B3GLCT – Beta 3-glucosyltransferase, Sus scrofa

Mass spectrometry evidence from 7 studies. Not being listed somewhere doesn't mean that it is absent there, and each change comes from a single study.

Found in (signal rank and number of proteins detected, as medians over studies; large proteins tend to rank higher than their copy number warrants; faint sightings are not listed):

* granulosa cells [no. 920 of 4300 (1 study)]
* pituitary gland [no. 2200 of 6400 (1 study)]
* anterior pituitary cells [no. 2300 of 6400 (1 study)]
* lung [no. 2300 of 6100 (1 study)]
* pancreas [no. 3500 of 6000 (1 study)]
* left atrium [no. 3600 of 5200 (1 study)]
* liver [no. 3800 of 5600 (1 study)]